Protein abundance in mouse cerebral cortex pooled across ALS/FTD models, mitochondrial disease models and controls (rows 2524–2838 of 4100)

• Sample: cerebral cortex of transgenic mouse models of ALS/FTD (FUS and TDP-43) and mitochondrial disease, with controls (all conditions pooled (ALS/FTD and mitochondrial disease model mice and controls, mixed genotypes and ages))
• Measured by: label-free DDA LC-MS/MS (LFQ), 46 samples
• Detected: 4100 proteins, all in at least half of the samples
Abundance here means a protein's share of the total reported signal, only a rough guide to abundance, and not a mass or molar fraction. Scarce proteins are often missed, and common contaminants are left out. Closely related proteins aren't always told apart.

• Slc22a23 – Solute carrier family 22 member 23 — 13 ppm, seen in 43 of 46
• Numa1 – Nuclear mitotic apparatus protein 1 — 13 ppm, seen in 39 of 46
• Plxnb2 – Plexin-B2 — 13 ppm, seen in 43 of 46
• Tmed9 – Transmembrane emp24 domain-containing protein 9 — 13 ppm, seen in 42 of 46
• Ppp6r2 – Serine/threonine-protein phosphatase 6 regulatory subunit 2 — 13 ppm, seen in 38 of 46
• Tmem121b – Transmembrane protein 121B — 13 ppm, seen in 26 of 46
• Hcn1 – Potassium/sodium hyperpolarization-activated cyclic nucleotide-gated channel 1 — 13 ppm, seen in 42 of 46
• Arhgap26 – Rho GTPase-activating protein 26 — 13 ppm, seen in 38 of 46
• Iqsec3 – IQ motif and SEC7 domain-containing protein 3 — 13 ppm, seen in 43 of 46
• Serpina1d – Alpha-1-antitrypsin 1-4 — 13 ppm, seen in 42 of 46
• Scyl2 – SCY1-like protein 2 — 13 ppm, seen in 43 of 46
• Acy1 – Aminoacylase-1 — 13 ppm, seen in 44 of 46
• Lin7b – Protein lin-7 homolog B — 13 ppm, seen in 42 of 46
• Cpne4 – Copine-4 — 13 ppm, seen in 40 of 46
• Shisa4 – Protein shisa-4 — 13 ppm, seen in 38 of 46
• Plcg1 – 1-phosphatidylinositol 4,5-bisphosphate phosphodiesterase gamma-1 — 13 ppm, seen in 42 of 46
• Snrpf – Small nuclear ribonucleoprotein F — 13 ppm, seen in 44 of 46
• Sec61b – Protein transport protein Sec61 subunit beta — 13 ppm, seen in 44 of 46
• Anp32b – Acidic leucine-rich nuclear phosphoprotein 32 family member B — 13 ppm, seen in 37 of 46
• Snrpa1 – U2 small nuclear ribonucleoprotein A' — 13 ppm, seen in 40 of 46
• Vti1b – Vesicle transport through interaction with t-SNAREs homolog 1B — 13 ppm, seen in 44 of 46
• Aacs – Acetoacetyl-CoA synthetase — 13 ppm, seen in 44 of 46
• Wdr54 – WD repeat-containing protein 54 — 13 ppm, seen in 38 of 46
• Fam120c – Constitutive coactivator of PPAR-gamma-like protein 2 — 13 ppm, seen in 42 of 46
• Fyn – Tyrosine-protein kinase Fyn — 13 ppm, seen in 41 of 46
• Acsl4 – Long-chain-fatty-acid--CoA ligase 4 — 13 ppm, seen in 42 of 46
• Dnajb11 – DnaJ homolog subfamily B member 11 — 13 ppm, seen in 39 of 46
• Scn1b – Sodium channel regulatory subunit beta-1 — 13 ppm, seen in 39 of 46
• Thrap3 – Thyroid hormone receptor-associated protein 3 — 13 ppm, seen in 44 of 46
• Nme3 – Nucleoside diphosphate kinase 3 — 13 ppm, seen in 44 of 46
• Top2b – DNA topoisomerase 2-beta — 13 ppm, seen in 43 of 46
• Camk1 – Calcium/calmodulin-dependent protein kinase type 1 — 13 ppm, seen in 33 of 46
• Ipo4 – Importin-4 — 13 ppm, seen in 45 of 46
• Chmp3 – Charged multivesicular body protein 3 — 13 ppm, seen in 42 of 46
• Ppp6r3 – Serine/threonine-protein phosphatase 6 regulatory subunit 3 — 13 ppm
• Nagk – N-acetyl-D-glucosamine kinase — 13 ppm, seen in 43 of 46
• Folh1 – Glutamate carboxypeptidase 2 — 13 ppm, seen in 43 of 46
• Crocc – Rootletin — 13 ppm, seen in 33 of 46
• Mydgf – Myeloid-derived growth factor — 13 ppm, seen in 41 of 46
• Pacs2 – Phosphofurin acidic cluster sorting protein 2 — 13 ppm, seen in 44 of 46
• Rps6ka2 – Ribosomal protein S6 kinase alpha-2 — 13 ppm, seen in 43 of 46
• Usp15 – Ubiquitin carboxyl-terminal hydrolase 15 — 13 ppm, seen in 43 of 46
• Eif6 – Eukaryotic translation initiation factor 6 — 13 ppm, seen in 42 of 46
• Ppil1 – Peptidyl-prolyl cis-trans isomerase-like 1 — 13 ppm, seen in 44 of 46
• Serinc1 – Serine incorporator 1 — 13 ppm, seen in 43 of 46
• Avil – Advillin — 13 ppm, seen in 38 of 46
• Arl1 – ADP-ribosylation factor-like protein 1 — 13 ppm, seen in 35 of 46
• Ranbp3 – Ran-binding protein 3 — 13 ppm, seen in 43 of 46
• RO60 – RNA-binding protein Ro60 — 13 ppm, seen in 38 of 46
• Pmpcb – Mitochondrial-processing peptidase subunit beta — 13 ppm, seen in 42 of 46
• Cavin1 – Caveolae-associated protein 1 — 12 ppm, seen in 43 of 46
• Txndc12 – Thioredoxin domain-containing protein 12 — 12 ppm, seen in 41 of 46
• Ankrd13d – Ankyrin repeat domain-containing protein 13D — 12 ppm, seen in 32 of 46
• Mesd – LRP chaperone MESD — 12 ppm, seen in 44 of 46
• Wasl – Actin nucleation-promoting factor WASL — 12 ppm, seen in 39 of 46
• Psmf1 – Proteasome inhibitor PI31 subunit — 12 ppm, seen in 42 of 46
• Jup – Junction plakoglobin — 12 ppm, seen in 44 of 46
• Rab24 – Ras-related protein Rab-24 — 12 ppm, seen in 38 of 46
• Snx30 – Sorting nexin-30 — 12 ppm, seen in 45 of 46
• Strn3 – Striatin-3 — 12 ppm, seen in 41 of 46
• Cdk17 – Cyclin-dependent kinase 17 — 12 ppm, seen in 39 of 46
• Ccdc177 – Coiled-coil domain-containing protein 177 — 12 ppm, seen in 44 of 46
• Trp53i11 – Tumor protein p53-inducible protein 11 — 12 ppm, seen in 44 of 46
• Pde4b – Phosphodiesterase — 12 ppm, seen in 39 of 46
• Dab2ip – Disabled homolog 2-interacting protein — 12 ppm, seen in 38 of 46
• Kiaa1549 – UPF0606 protein KIAA1549 — 12 ppm, seen in 38 of 46
• Mtmr1 – Phosphatidylinositol-3-phosphate phosphatase MTMR1 — 12 ppm, seen in 38 of 46
• Hsdl2 – Hydroxysteroid dehydrogenase-like protein 2 — 12 ppm, seen in 44 of 46
• Mblac2 – Acyl-coenzyme A thioesterase MBLAC2 — 12 ppm, seen in 40 of 46
• Serpina1b – Alpha-1-antitrypsin 1-2 — 12 ppm, seen in 39 of 46
• Srrt – Serrate RNA effector molecule homolog — 12 ppm, seen in 39 of 46
• Trpv2 – Transient receptor potential cation channel subfamily V member 2 — 12 ppm, seen in 42 of 46
• Nrxn2 – Neurexin-2 — 12 ppm, seen in 36 of 46
• Zfyve1 – Zinc finger FYVE domain-containing protein 1 — 12 ppm, seen in 38 of 46
• Lamtor2 – Ragulator complex protein LAMTOR2 — 12 ppm, seen in 44 of 46
• Atg4b – Cysteine protease ATG4B — 12 ppm, seen in 42 of 46
• Comtd1 – Catechol O-methyltransferase domain-containing protein 1 — 12 ppm, seen in 43 of 46
• Hip1 – Huntingtin-interacting protein 1 — 12 ppm, seen in 45 of 46
• Galk1 – Galactokinase — 12 ppm, seen in 44 of 46
• Fnta – Protein farnesyltransferase/geranylgeranyltransferase type-1 subunit alpha — 12 ppm, seen in 41 of 46
• Emc3 – ER membrane protein complex subunit 3 — 12 ppm, seen in 40 of 46
• Marcksl1 – MARCKS-related protein — 12 ppm, seen in 45 of 46
• Ero1a – ERO1-like protein alpha — 12 ppm, seen in 45 of 46
• Flnc – Filamin-C — 12 ppm, seen in 35 of 46
• Ecpas – Proteasome adapter and scaffold protein ECM29 — 12 ppm, seen in 44 of 46
• Ptprn2 – Receptor-type tyrosine-protein phosphatase N2 — 12 ppm
• Fsd1l – FSD1-like protein — 12 ppm, seen in 44 of 46
• Fundc2 – FUN14 domain-containing protein 2 — 12 ppm, seen in 41 of 46
• Golt1b – Vesicle transport protein GOT1B — 12 ppm, seen in 39 of 46
• Eno3 – Beta-enolase — 12 ppm, seen in 44 of 46
• Rdh11 – Retinol dehydrogenase 11 — 12 ppm, seen in 44 of 46
• Trappc4 – Trafficking protein particle complex subunit 4 — 12 ppm, seen in 37 of 46
• Svop – Synaptic vesicle 2-related protein — 12 ppm, seen in 43 of 46
• Usp24 – Ubiquitin carboxyl-terminal hydrolase 24 — 12 ppm, seen in 32 of 46
• Pdxdc1 – Pyridoxal-dependent decarboxylase domain-containing protein 1 — 12 ppm, seen in 44 of 46
• Rab15 – Ras-related protein Rab-15 — 12 ppm, seen in 35 of 46
• Larp1 – La-related protein 1 — 12 ppm, seen in 41 of 46
• Tmem109 – Voltage-gated monoatomic cation channel TMEM109 — 12 ppm, seen in 39 of 46
• Chm – Rab proteins geranylgeranyltransferase component A 1 — 12 ppm, seen in 38 of 46
• Ccdc6 – Coiled-coil domain-containing protein 6 — 12 ppm
• Lmo7 – LIM domain only 7 — 12 ppm, seen in 37 of 46
• Timm8b – Mitochondrial import inner membrane translocase subunit Tim8 B — 12 ppm, seen in 43 of 46
• Nav3 – Neuron navigator 3 — 12 ppm, seen in 31 of 46
• Atpaf1 – ATP synthase mitochondrial F1 complex assembly factor 1 — 12 ppm, seen in 38 of 46
• Rps6ka1 – Ribosomal protein S6 kinase alpha-1 — 12 ppm, seen in 41 of 46
• Gjc3 – Gap junction gamma-3 protein — 12 ppm, seen in 44 of 46
• Plcd1 – 1-phosphatidylinositol 4,5-bisphosphate phosphodiesterase delta-1 — 12 ppm, seen in 43 of 46
• Dnajb6 – DnaJ homolog subfamily B member 6 — 12 ppm, seen in 40 of 46
• Ubl4a – Ubiquitin-like protein 4A — 12 ppm, seen in 44 of 46
• Ap3m1 – AP-3 complex subunit mu-1 — 12 ppm, seen in 39 of 46
• Scarb2 – Lysosome membrane protein 2 — 12 ppm, seen in 40 of 46
• Oscp1 – Protein OSCP1 — 12 ppm, seen in 39 of 46
• Lysmd2 – LysM and putative peptidoglycan-binding domain-containing protein 2 — 12 ppm, seen in 43 of 46
• Vps13c – Intermembrane lipid transfer protein VPS13C — 12 ppm, seen in 43 of 46
• Fgb – Fibrinogen beta chain — 12 ppm, seen in 42 of 46
• Srp72 – Signal recognition particle subunit SRP72 — 12 ppm, seen in 45 of 46
• Pgap1 – GPI inositol-deacylase — 12 ppm, seen in 44 of 46
• Cdkl5 – Cyclin-dependent kinase-like 5 — 12 ppm, seen in 32 of 46
• Rab33a – Ras-related protein Rab-33A — 12 ppm, seen in 45 of 46
• Dip2a – Disco-interacting protein 2 homolog A — 12 ppm, seen in 44 of 46
• Trappc6b – Trafficking protein particle complex subunit 6B — 12 ppm, seen in 43 of 46
• Tasor2 – Protein TASOR 2 — 12 ppm, seen in 32 of 46
• Slc39a12 – Zinc transporter ZIP12 — 12 ppm, seen in 44 of 46
• Pcp4l1 – Purkinje cell protein 4-like protein 1 — 12 ppm, seen in 43 of 46
• Raly – RNA-binding protein Raly — 11 ppm, seen in 45 of 46
• Ankfy1 – Rabankyrin-5 — 11 ppm, seen in 40 of 46
• Exoc6b – Exocyst complex component 6B — 11 ppm, seen in 42 of 46
• Slc4a8 – Electroneutral sodium bicarbonate exchanger 1 — 11 ppm, seen in 38 of 46
• Dcaf7 – DDB1- and CUL4-associated factor 7 — 11 ppm, seen in 38 of 46
• Epb41 – Protein 4.1 — 11 ppm, seen in 41 of 46
• Cpped1 – Serine/threonine-protein phosphatase CPPED1 — 11 ppm, seen in 44 of 46
• Mrps23 – Small ribosomal subunit protein mS23 — 11 ppm, seen in 39 of 46
• Rasgrf1 – Ras-specific guanine nucleotide-releasing factor 1 — 11 ppm, seen in 43 of 46
• Prkcd – Protein kinase C delta type — 11 ppm, seen in 42 of 46
• Reep2 – Receptor expression-enhancing protein 2 — 11 ppm, seen in 42 of 46
• Dnajc13 – DnaJ heat shock protein family (Hsp40) member C13 — 11 ppm, seen in 42 of 46
• H2bu2/H2bc26/H2bc21 – H2B.U histone 2 — 11 ppm, seen in 40 of 46
• Metap2 – Methionine aminopeptidase 2 — 11 ppm, seen in 37 of 46
• Penk – Proenkephalin-A — 11 ppm, seen in 33 of 46
• Copg2 – Coatomer subunit gamma-2 — 11 ppm, seen in 43 of 46
• Pak5 – Serine/threonine-protein kinase PAK 5 — 11 ppm, seen in 32 of 46
• Mta1 – Metastasis-associated protein MTA1 — 11 ppm, seen in 36 of 46
• Habp4 – Intracellular hyaluronan-binding protein 4 — 11 ppm, seen in 45 of 46
• Son – Protein SON — 11 ppm, seen in 40 of 46
• Cpm – Carboxypeptidase M — 11 ppm, seen in 36 of 46
• Osbpl6 – Oxysterol-binding protein-related protein 6 — 11 ppm, seen in 41 of 46
• Kif3b – Kinesin-like protein KIF3B — 11 ppm, seen in 43 of 46
• Gmds – GDP-mannose 4,6 dehydratase — 11 ppm, seen in 41 of 46
• Kcnd2 – A-type voltage-gated potassium channel KCND2 — 11 ppm, seen in 42 of 46
• Arhgef12 – Rho guanine nucleotide exchange factor 12 — 11 ppm, seen in 42 of 46
• Kif21b – Kinesin-like protein KIF21B — 11 ppm, seen in 34 of 46
• mt-Nd2 – NADH-ubiquinone oxidoreductase chain 2 — 11 ppm, seen in 36 of 46
• Calca – Calcitonin gene-related peptide 1 — 11 ppm, seen in 38 of 46
• Qars1 – Glutamine--tRNA ligase — 11 ppm, seen in 41 of 46
• Ctnna3 – Catenin alpha-3 — 11 ppm, seen in 30 of 46
• Apoa2 – Apolipoprotein A-II — 11 ppm, seen in 43 of 46
• Robo2 – Roundabout homolog 2 — 11 ppm, seen in 38 of 46
• Gfra2 – GDNF family receptor alpha-2 — 11 ppm, seen in 42 of 46
• Trim46 – Tripartite motif-containing protein 46 — 11 ppm, seen in 39 of 46
• Mrps22 – Small ribosomal subunit protein mS22 — 11 ppm, seen in 44 of 46
• Strip1 – Striatin-interacting protein 1 — 11 ppm, seen in 40 of 46
• Mbnl2 – Muscleblind-like protein 2 — 11 ppm, seen in 42 of 46
• Fry – Protein furry homolog — 11 ppm, seen in 36 of 46
• Sf3a1 – Splicing factor 3A subunit 1 — 11 ppm, seen in 45 of 46
• Sarm1 – NAD(+) hydrolase SARM1 — 11 ppm, seen in 43 of 46
• Msrb2 – Methionine-R-sulfoxide reductase B2, mitochondrial — 11 ppm, seen in 40 of 46
• Prkaa1 – 5'-AMP-activated protein kinase catalytic subunit alpha-1 — 11 ppm, seen in 44 of 46
• Ccz1 – Vacuolar fusion protein CCZ1 homolog — 11 ppm, seen in 44 of 46
• Txnrd2 – Thioredoxin reductase 2, mitochondrial — 11 ppm, seen in 43 of 46
• Tmem126a – Transmembrane protein 126A — 11 ppm, seen in 39 of 46
• Gamt – Guanidinoacetate N-methyltransferase — 11 ppm, seen in 41 of 46
• Bckdha – 2-oxoisovalerate dehydrogenase subunit alpha, mitochondrial — 11 ppm, seen in 44 of 46
• Cope – Coatomer subunit epsilon — 11 ppm, seen in 34 of 46
• Lsm4 – U6 snRNA-associated Sm-like protein LSm4 — 11 ppm, seen in 42 of 46
• Gpt – Alanine aminotransferase 1 — 11 ppm, seen in 43 of 46
• Vcam1 – Vascular cell adhesion protein 1 — 11 ppm, seen in 42 of 46
• Snap29 – Synaptosomal-associated protein 29 — 11 ppm, seen in 44 of 46
• Rbm8a – RNA-binding protein 8A — 11 ppm, seen in 40 of 46
• Slc12a6 – Solute carrier family 12 member 6 — 11 ppm, seen in 44 of 46
• Tenm4 – Teneurin-4 — 11 ppm, seen in 39 of 46
• Arl2 – ADP-ribosylation factor-like protein 2 — 11 ppm, seen in 40 of 46
• Cfap36 – Cilia- and flagella-associated protein 36 — 11 ppm, seen in 42 of 46
• Ccdc47 – PAT complex subunit CCDC47 — 11 ppm, seen in 40 of 46
• Erc1 – ELKS/Rab6-interacting/CAST family member 1 — 11 ppm, seen in 45 of 46
• Tm9sf3 – Transmembrane 9 superfamily member 3 — 11 ppm, seen in 43 of 46
• Pex19 – Peroxisomal biogenesis factor 19 — 11 ppm, seen in 43 of 46
• Eps15 – Epidermal growth factor receptor substrate 15 — 11 ppm, seen in 44 of 46
• Prkra – Interferon-inducible double-stranded RNA-dependent protein kinase activator A — 11 ppm, seen in 43 of 46
• Lrrc8a – Volume-regulated anion channel subunit LRRC8A — 11 ppm, seen in 43 of 46
• Prkag1 – 5'-AMP-activated protein kinase subunit gamma-1 — 11 ppm, seen in 43 of 46
• Apba1 – Amyloid-beta A4 precursor protein-binding family A member 1 — 11 ppm, seen in 43 of 46
• Isoc1 – Isochorismatase domain-containing protein 1 — 11 ppm
• Oxsr1 – Serine/threonine-protein kinase OSR1 — 11 ppm, seen in 43 of 46
• Col4a2 – Collagen alpha-2(IV) chain — 11 ppm, seen in 29 of 46
• Ttc9 – Tetratricopeptide repeat protein 9A — 11 ppm, seen in 43 of 46
• Utrn – Utrophin — 10 ppm, seen in 45 of 46
• Lpgat1 – Acyl-CoA:lysophosphatidylglycerol acyltransferase 1 — 10 ppm, seen in 41 of 46
• Stk32c – Serine/threonine-protein kinase 32C — 10 ppm, seen in 35 of 46
• Aifm3 – Apoptosis-inducing factor 3 — 10 ppm, seen in 37 of 46
• Micos10 – MICOS complex subunit Mic10 — 10 ppm, seen in 35 of 46
• Mcam – Cell surface glycoprotein MUC18 — 10 ppm, seen in 38 of 46
• Trappc9 – Trafficking protein particle complex subunit 9 — 10 ppm, seen in 44 of 46
• Slc25a31 – ADP/ATP translocase 4 — 10 ppm, seen in 43 of 46
• Ca1 – Carbonic anhydrase 1 — 10 ppm, seen in 41 of 46
• Abraxas2 – BRISC complex subunit Abraxas 2 — 10 ppm, seen in 43 of 46
• Cdc42bpa – Serine/threonine-protein kinase MRCK alpha — 10 ppm, seen in 42 of 46
• Trim32 – E3 ubiquitin-protein ligase TRIM32 — 10 ppm, seen in 36 of 46
• Kifap3 – Kinesin-associated protein 3 — 10 ppm, seen in 41 of 46
• Rwdd1 – RWD domain-containing protein 1 — 10 ppm, seen in 38 of 46
• Gtpbp1 – GTP-binding protein 1 — 10 ppm, seen in 33 of 46
• Ccdc92 – Coiled-coil domain-containing protein 92 — 10 ppm, seen in 43 of 46
• Slc39a10 – Zinc transporter ZIP10 — 10 ppm, seen in 38 of 46
• Pfkfb2 – 6-phosphofructo-2-kinase/fructose-2,6-bisphosphatase 2 — 10 ppm, seen in 38 of 46
• Mark3 – MAP/microtubule affinity-regulating kinase 3 — 10 ppm, seen in 43 of 46
• Dmd – Dystrophin — 10 ppm, seen in 43 of 46
• 2310061I04Rik – RIKEN cDNA 2310061I04 gene — 10 ppm, seen in 41 of 46
• Ildr2 – Immunoglobulin-like domain-containing receptor 2 — 10 ppm, seen in 35 of 46
• Rabgef1 – Rab5 GDP/GTP exchange factor — 10 ppm, seen in 41 of 46
• Cmtr1 – Cap-specific mRNA (nucleoside-2'-O-)-methyltransferase 1 — 10 ppm, seen in 34 of 46
• Tmed2 – Transmembrane emp24 domain-containing protein 2 — 10 ppm, seen in 42 of 46
• Arpc1b – Actin-related protein 2/3 complex subunit 1B — 10 ppm, seen in 42 of 46
• Tmt1a – Methyltransferase like 7A1 — 10 ppm, seen in 43 of 46
• Arih1 – E3 ubiquitin-protein ligase ARIH1 — 10 ppm, seen in 45 of 46
• Vps11 – Vacuolar protein sorting-associated protein 11 homolog — 10 ppm, seen in 45 of 46
• Anxa4 – Annexin A4 — 10 ppm, seen in 39 of 46
• Pabpn1 – Polyadenylate-binding protein 2 — 10 ppm, seen in 44 of 46
• Ccdc136 – Coiled-coil domain-containing protein 136 — 10 ppm, seen in 37 of 46
• Tra2a – Transformer-2 protein homolog alpha — 10 ppm, seen in 37 of 46
• Tial1 – Nucleolysin TIAR — 10 ppm, seen in 43 of 46
• Cryl1 – Lambda-crystallin homolog — 10 ppm, seen in 35 of 46
• Olfm2 – Noelin-2 — 10 ppm, seen in 39 of 46
• Cpsf6 – Cleavage and polyadenylation specificity factor subunit 6 — 10 ppm, seen in 33 of 46
• Pcdh7 – Protocadherin 7 — 10 ppm, seen in 41 of 46
• Ago2 – Protein argonaute-2 — 10 ppm, seen in 43 of 46
• Carhsp1 – Calcium-regulated heat stable protein 1 — 10 ppm, seen in 40 of 46
• Rac3 – Ras-related C3 botulinum toxin substrate 3 — 9.9 ppm, seen in 35 of 46
• Hebp1 – Heme-binding protein 1 — 9.9 ppm, seen in 32 of 46
• Nudt11/Nudt10 – Diphosphoinositol polyphosphate phosphohydrolase 3-beta — 9.9 ppm, seen in 40 of 46
• Pten – Phosphatidylinositol 3,4,5-trisphosphate 3-phosphatase and dual-specificity protein phosphatase PTEN — 9.9 ppm, seen in 40 of 46
• Dgkd – Diacylglycerol kinase delta — 9.9 ppm, seen in 36 of 46
• Psme2 – Proteasome activator complex subunit 2 — 9.9 ppm, seen in 43 of 46
• Dek – Protein DEK — 9.9 ppm, seen in 39 of 46
• Myo1b – Unconventional myosin-Ib — 9.9 ppm, seen in 40 of 46
• Uqcc1 – Ubiquinol-cytochrome c reductase complex assembly factor 1 — 9.9 ppm, seen in 36 of 46
• Gria4 – Glutamate receptor — 9.8 ppm, seen in 44 of 46
• Pam – Peptidyl-glycine alpha-amidating monooxygenase — 9.8 ppm, seen in 43 of 46
• Gabra3 – Gamma-aminobutyric acid receptor subunit alpha-3 — 9.8 ppm, seen in 40 of 46
• Rcn1 – Reticulocalbin-1 — 9.8 ppm, seen in 43 of 46
• Lnpep – Leucyl-cystinyl aminopeptidase — 9.8 ppm, seen in 36 of 46
• Psme3ip1 – PSME3-interacting protein — 9.8 ppm, seen in 44 of 46
• Sez6l – Seizure 6-like protein — 9.8 ppm, seen in 31 of 46
• Dnal1 – Dynein axonemal light chain 1 — 9.8 ppm, seen in 42 of 46
• Cbr4 – 3-oxoacyl-[acyl-carrier-protein] reductase — 9.8 ppm, seen in 34 of 46
• Sh3kbp1 – SH3 domain-containing kinase-binding protein 1 — 9.8 ppm, seen in 43 of 46
• Prex1 – Phosphatidylinositol 3,4,5-trisphosphate-dependent Rac exchanger 1 protein — 9.8 ppm, seen in 39 of 46
• Appl2 – DCC-interacting protein 13-beta — 9.8 ppm, seen in 40 of 46
• Abca3 – Phospholipid-transporting ATPase ABCA3 — 9.8 ppm, seen in 32 of 46
• Elmod1 – ELMO domain-containing protein 1 — 9.7 ppm, seen in 35 of 46
• Vps33a – Vacuolar protein sorting-associated protein 33A — 9.7 ppm, seen in 40 of 46
• Apool – MICOS complex subunit Mic27 — 9.7 ppm, seen in 42 of 46
• Slc30a9 – Proton-coupled zinc antiporter SLC30A9, mitochondrial — 9.7 ppm, seen in 45 of 46
• Vps33b – Vacuolar protein sorting-associated protein 33B — 9.7 ppm, seen in 42 of 46
• Cyp2d22 – Cytochrome P450 — 9.7 ppm, seen in 45 of 46
• Ankrd29 – Ankyrin repeat domain 29 — 9.7 ppm, seen in 43 of 46
• Fmr1 – Fragile X messenger ribonucleoprotein 1 — 9.7 ppm, seen in 38 of 46
• Necab2 – N-terminal EF-hand calcium-binding protein 2 — 9.7 ppm, seen in 41 of 46
• Necab1 – N-terminal EF-hand calcium-binding protein 1 — 9.7 ppm, seen in 39 of 46
• G3bp1 – Ras GTPase-activating protein-binding protein 1 — 9.6 ppm, seen in 39 of 46
• Gtf2i – General transcription factor II-I — 9.6 ppm, seen in 40 of 46
• Urod – Uroporphyrinogen decarboxylase — 9.6 ppm, seen in 43 of 46
• Sf1 – Splicing factor 1 — 9.6 ppm, seen in 42 of 46
• Rae1 – mRNA export factor — 9.6 ppm, seen in 36 of 46
• Tmx1 – Thioredoxin-related transmembrane protein 1 — 9.6 ppm, seen in 44 of 46
• Synrg – Synergin gamma — 9.6 ppm, seen in 44 of 46
• Ugt8 – 2-hydroxyacylsphingosine 1-beta-galactosyltransferase — 9.6 ppm, seen in 41 of 46
• Serpinh1 – Serpin H1 — 9.6 ppm, seen in 44 of 46
• Mrps27 – Small ribosomal subunit protein mS27 — 9.6 ppm, seen in 40 of 46
• Fam241b – Protein FAM241B — 9.5 ppm, seen in 36 of 46
• Dcn – Decorin — 9.5 ppm, seen in 29 of 46
• Gpc4 – Glypican-4 — 9.5 ppm, seen in 35 of 46
• Prps2 – Ribose-phosphate pyrophosphokinase 2 — 9.5 ppm, seen in 41 of 46
• Fhl2 – Four and a half LIM domains protein 2 — 9.5 ppm, seen in 33 of 46
• Dnajc7 – DnaJ homolog subfamily C member 7 — 9.5 ppm, seen in 44 of 46
• Htra2 – Serine protease HTRA2, mitochondrial — 9.5 ppm, seen in 43 of 46
• Isca2 – Iron-sulfur cluster assembly 2 homolog, mitochondrial — 9.5 ppm, seen in 38 of 46
• Gga1 – ADP-ribosylation factor-binding protein GGA1 — 9.4 ppm, seen in 40 of 46
• Lpcat4 – Lysophospholipid acyltransferase LPCAT4 — 9.4 ppm, seen in 31 of 46
• Iglon5 – IgLON family member 5 — 9.4 ppm, seen in 44 of 46
• Cuta – Protein CutA — 9.4 ppm, seen in 26 of 46
• Crabp1 – Cellular retinoic acid-binding protein 1 — 9.4 ppm, seen in 31 of 46
• Itm2c – Integral membrane protein 2C — 9.3 ppm, seen in 34 of 46
• Srsf5 – Serine/arginine-rich splicing factor 5 — 9.3 ppm, seen in 44 of 46
• Flad1 – FAD synthase — 9.3 ppm, seen in 43 of 46
• Cacna1b – Voltage-dependent N-type calcium channel subunit alpha-1B — 9.3 ppm, seen in 37 of 46
• Snf8 – Vacuolar-sorting protein SNF8 — 9.3 ppm, seen in 38 of 46
• Letmd1 – LETM1 domain-containing protein 1 — 9.3 ppm, seen in 39 of 46
• Stim1 – Stromal interaction molecule 1 — 9.3 ppm, seen in 40 of 46
• Lsm3 – U6 snRNA-associated Sm-like protein LSm3 — 9.3 ppm, seen in 37 of 46
• Clstn1 – Calsyntenin-1 — 9.2 ppm, seen in 40 of 46
• Supt16h – FACT complex subunit SPT16 — 9.2 ppm, seen in 42 of 46
• Ccs – Copper chaperone for superoxide dismutase — 9.2 ppm, seen in 38 of 46
• Hccs – Holocytochrome c-type synthase — 9.2 ppm, seen in 42 of 46
• Nt5c2 – Cytosolic purine 5'-nucleotidase — 9.2 ppm, seen in 44 of 46
• Ccsap – Centriole, cilia and spindle-associated protein — 9.2 ppm, seen in 31 of 46
• Prune2 – Protein prune homolog 2 — 9.2 ppm, seen in 42 of 46
• Gcn1 – Stalled ribosome sensor GCN1 — 9.2 ppm, seen in 42 of 46
• Cnot2 – CCR4-NOT transcription complex subunit 2 — 9.2 ppm, seen in 28 of 46
• Camk2n1 – Calcium/calmodulin-dependent protein kinase II inhibitor 1 — 9.1 ppm, seen in 37 of 46
• Snrk – SNF-related serine/threonine-protein kinase — 9.1 ppm, seen in 31 of 46
• Ctps1 – CTP synthase 1 — 9.1 ppm, seen in 44 of 46
• Pik3c3 – Phosphatidylinositol 3-kinase catalytic subunit type 3 — 9.1 ppm, seen in 40 of 46
• Rab27b – Ras-related protein Rab-27B — 9.1 ppm, seen in 41 of 46
• Pcdhac2 – Protocadherin alpha C2 — 9.1 ppm, seen in 24 of 46
• Khdrbs3 – KH domain-containing, RNA-binding, signal transduction-associated protein 3 — 9.1 ppm, seen in 38 of 46
• Calcoco1 – Calcium-binding and coiled-coil domain-containing protein 1 — 9.1 ppm, seen in 40 of 46